**panB (3-methyl-2-oxobutanoate hydroxymethyltransferase), Akkermansia muciniphila**

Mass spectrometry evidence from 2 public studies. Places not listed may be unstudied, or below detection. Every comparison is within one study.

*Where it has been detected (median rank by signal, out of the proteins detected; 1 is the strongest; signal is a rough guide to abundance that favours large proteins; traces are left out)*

cultured cells	#670 of 1500 (1 study)

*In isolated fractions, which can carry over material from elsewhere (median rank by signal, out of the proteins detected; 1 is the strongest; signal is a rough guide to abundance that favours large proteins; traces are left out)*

cultured cells, EV-free supernatant	#260 of 1000 (1 study)

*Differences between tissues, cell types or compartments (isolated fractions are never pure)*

extracellular vesicles vs EV-free supernatant [secreted fractions of Akkermansia muciniphila culture medium]: 49× lower (n=3)